== Arabidopsis thaliana At1g28510 (thale cress) hypothetical protein [AT1G28510] ==

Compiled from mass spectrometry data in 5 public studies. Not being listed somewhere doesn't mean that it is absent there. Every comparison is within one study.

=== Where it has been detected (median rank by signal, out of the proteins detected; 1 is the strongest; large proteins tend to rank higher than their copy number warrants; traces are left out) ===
  whole plant [rank 3700 of 10000 (1 study)]
  seedling [rank 3000 of 5800 (1 study)]

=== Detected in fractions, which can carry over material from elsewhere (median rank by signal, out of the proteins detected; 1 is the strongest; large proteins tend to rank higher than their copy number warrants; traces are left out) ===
  root, plasma membrane [rank 1100 of 4800 (1 study)]

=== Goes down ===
  carbon starvation vs control with carbon, in atg5 knockout [Arabidopsis thaliana plants]: 1.7x (n=4)
  carbon starvation vs control with carbon, in atg7 knockout [Arabidopsis thaliana plants]: 1.9x (n=4)

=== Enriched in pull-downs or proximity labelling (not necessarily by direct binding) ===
  MTF BirA mitochondrial pull-down vs wild-type control pull-down [streptavidin pull-downs of mitochondria from Arabidopsis thaliana root cell cultures]: 2x (n=3)
  mRACE pull-down of MTF-labelled mitochondria vs wild-type negative control, root cultures [mRACE affinity purifications from Arabidopsis thaliana root cultures]: 2.5x (n=3)